ZMO1610 Uncharacterized protein in Zymomonas mobilis

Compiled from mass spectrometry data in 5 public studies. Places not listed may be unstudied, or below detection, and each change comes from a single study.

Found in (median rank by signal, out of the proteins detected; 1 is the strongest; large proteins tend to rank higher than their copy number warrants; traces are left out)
- cultured cells: no. 780 of 1500 (4 studies, 740 to 1000)

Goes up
- cellobiose-adapted growth vs glucose growth — cell pellets of Zymomonas mobilis ZM4 expressing Caulobacter crescentus glycosyl hydrolase GH3 — 1.6x (n=3)

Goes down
- 50% hydrolysate vs minimal medium — Zymomonas mobilis ZM4 cultures grown anaerobically — 1.6x (n=3)
- 100% hydrolysate vs minimal medium — Zymomonas mobilis ZM4 cultures grown anaerobically — 1.8x (n=3)